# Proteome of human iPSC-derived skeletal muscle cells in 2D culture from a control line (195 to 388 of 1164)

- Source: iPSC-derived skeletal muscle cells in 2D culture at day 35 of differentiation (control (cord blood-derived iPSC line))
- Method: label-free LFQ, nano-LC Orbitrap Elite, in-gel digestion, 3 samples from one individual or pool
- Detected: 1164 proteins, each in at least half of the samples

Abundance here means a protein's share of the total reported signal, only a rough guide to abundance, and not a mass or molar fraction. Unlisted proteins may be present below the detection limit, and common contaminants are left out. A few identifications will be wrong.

rank,symbol,accession,abundance (%)
195,RCN1,Q15293,0.087
196,COL5A1,P20908,0.087
197,VAT1,Q99536,0.086
198,PGRMC1,O00264,0.086
199,GSN,P06396,0.086
200,RBMX/RBMXL1,P38159,0.085
201,DHX9,Q08211,0.085
202,IMMT,C9J406,0.085
203,RPL17,P18621,0.084
204,PTBP1,P26599,0.084
205,ARF4,P18085,0.084
206,PRDX4,Q13162,0.084
207,CCT8,P50990,0.083
208,IGF2BP1,Q9NZI8,0.082
209,UQCRC2,P22695,0.082
210,ACTN1,P12814,0.082
211,RPN1,P04843,0.082
212,OGN,P20774,0.081
213,ENO2,P09104,0.081
214,RPS18,P62269,0.081
215,RPS3A,P61247,0.081
216,GOT2,P00505,0.081
217,RPLP2,P05387,0.08
218,FUS,P35637,0.08
219,CKB,P12277,0.08
220,MATR3,P43243,0.08
221,SSR4,P51571,0.079
222,GDI1,P31150,0.078
223,CCT6A,P40227,0.078
224,RPL7A,P62424,0.077
225,RPS4X,P62701,0.077
226,DIABLO,Q9NR28,0.076
227,ST13/ST13P5/ST13P4,P50502,0.076
228,ACTR1A,P61163,0.076
229,MAP1B,P46821,0.076
230,EFTUD2,Q15029,0.076
231,RPS10/RPS10P5,P46783,0.076
232,RAB11B/RAB11A,Q15907,0.075
233,PLD3,Q8IV08,0.075
234,LAMP1,P11279,0.075
235,ERP29,P30040,0.074
236,ATP5PO,P48047,0.074
237,RUVBL1,Q9Y265,0.073
238,CNN3,Q15417,0.073
239,ITGB1,P05556,0.073
240,RPL7,P18124,0.073
241,FLNC,Q14315,0.073
242,CCT7,Q99832,0.073
243,CCT4,P50991,0.072
244,H1-5,P16401,0.072
245,MYL1,P05976,0.072
246,MACROH2A1,O75367,0.072
247,ECH1,Q13011,0.072
248,CALM3/CALM2/CALM1,P0DP25,0.071
249,FKBP10,Q96AY3,0.071
250,SSBP1,Q04837,0.07
251,ARHGDIA,P52565,0.07
252,RPL13A,P40429,0.07
253,COX4I1,P13073,0.069
254,HSPA9,P38646,0.069
255,CYB5R3,P00387,0.069
256,RPL13,P26373,0.069
257,TPM2,A7XZE4,0.069
258,NEFL,P07196,0.068
259,PRDX3,P30048,0.068
260,UBA1,P22314,0.068
261,PYCR1,P32322,0.068
262,TRIM28,Q13263,0.067
263,DLD,P09622,0.067
264,ACTR3,P61158,0.067
265,FASN,P49327,0.067
266,AHNAK,Q09666,0.066
267,RPS14,P62263,0.066
268,PGD,P52209,0.066
269,MSN,P26038,0.066
270,NES,P48681,0.065
271,ARF3/ARF1,P61204,0.065
272,VDAC3,Q9Y277,0.065
273,TKT,P29401,0.065
274,TCP1,P17987,0.065
275,PARP1,P09874,0.065
276,SEPTIN2,Q15019,0.065
277,APOE,P02649,0.065
278,SHMT2,P34897,0.065
279,SEPTIN7,Q16181,0.064
280,PCBP2,Q15366,0.064
281,SET/SETSIP,Q01105,0.064
282,NID2,Q14112,0.064
283,IMPDH2,P12268,0.064
284,RPS9,P46781,0.064
285,STOML2,Q9UJZ1,0.063
286,RPL35A,P18077,0.063
287,RPL21,P46778,0.063
288,SPTAN1,A0A0D9SF54,0.063
289,RPL4,P36578,0.062
290,CTSD,P07339,0.062
291,SNRPD3,P62318,0.062
292,SEPTIN11,Q9NVA2,0.062
293,EIF5A,P63241,0.062
294,TPT1,P13693,0.062
295,PABPC1,P11940,0.062
296,SSR1,P43307,0.061
297,RPL10A,P62906,0.061
298,EIF4A3,P38919,0.061
299,MARCKSL1,P49006,0.061
300,MEST,Q5EB52,0.061
301,IQGAP1,P46940,0.061
302,ARPC2,O15144,0.061
303,RPS26/RPS26P11,P62854,0.061
304,KRT8,P05787,0.061
305,TUFM,P49411,0.06
306,AEBP1,Q8IUX7,0.06
307,PRDX5,P30044,0.059
308,RUVBL2,Q9Y230,0.059
309,DDAH2,O95865,0.059
310,SYNCRIP,O60506,0.059
311,VCL,P18206,0.059
312,TMED9,Q9BVK6,0.059
313,CAP1,Q01518,0.059
314,RPN2,P04844,0.059
315,HNRNPAB,Q99729,0.059
316,FLNB,O75369,0.058
317,RPL18A,Q02543,0.058
318,SNRPD1,P62314,0.058
319,IDH2,P48735,0.057
320,PCYOX1,Q9UHG3,0.057
321,SND1,Q7KZF4,0.057
322,ELAVL1,Q15717,0.056
323,PRKDC,P78527,0.056
324,RAB7A,P51149,0.056
325,RPL35,P42766,0.056
326,FH,P07954,0.055
327,DYNC1H1,Q14204,0.055
328,RAB5C,P51148,0.055
329,SPTBN1,Q01082,0.055
330,RPL23A,P62750,0.055
331,PSMA5,P28066,0.054
332,LMAN1,P49257,0.054
333,ATP5PD,O75947,0.054
334,IGF2BP2,Q9Y6M1,0.054
335,ECHS1,P30084,0.054
336,CRMP1,Q14194,0.053
337,RRBP1,Q9P2E9,0.053
338,CYC1,P08574,0.053
339,RAB1A,P62820,0.053
340,TUBB4A,P04350,0.053
341,EEF1B2,P24534,0.052
342,RPL15,P61313,0.052
343,PSMC2,P35998,0.052
344,ATP5PB,P24539,0.051
345,RPS8,P62241,0.051
346,ACTR2,P61160,0.051
347,ATP1A1,P05023,0.05
348,BANF1,O75531,0.05
349,HSD17B4,P51659,0.05
350,AHCY,P23526,0.05
351,RPS13,P62277,0.05
352,RAB6A,P20340,0.05
353,GLUD1/GLUD2,P00367,0.05
354,CTNNA1,P35221,0.05
355,GPI,P06744,0.049
356,DLST,P36957,0.049
357,RPS21,P63220,0.049
358,KHDRBS1,Q07666,0.049
359,CAPZB,P47756,0.049
360,TPM4,P67936,0.049
361,HADHB,P55084,0.049
362,PPP2R1A,P30153,0.049
363,UQCRFS1/UQCRFS1P1,P47985,0.048
364,MYDGF,Q969H8,0.048
365,LRP1,Q07954,0.048
366,YWHAB,P31946,0.048
367,RAC1/RAC2,P63000,0.048
368,RPS17,P08708,0.048
369,SRI,P30626,0.048
370,IGF2BP3,O00425,0.048
371,ACAA2,P42765,0.047
372,PHGDH,O43175,0.047
373,HNRNPUL2,Q1KMD3,0.047
374,DSTN,P60981,0.047
375,CAPZA1,P52907,0.047
376,TMED2,Q15363,0.047
377,PRPF19,Q9UMS4,0.046
378,ERP44,Q9BS26,0.046
379,ACADVL,P49748,0.046
380,CS,O75390,0.046
381,PA2G4,Q9UQ80,0.046
382,DARS1,P14868,0.046
383,TUBB6,Q9BUF5,0.045
384,TLN1,Q9Y490,0.045
385,ARPC4,P59998,0.045
386,CCT5,P48643,0.045
387,PEBP1,P30086,0.045
388,PAICS,P22234,0.045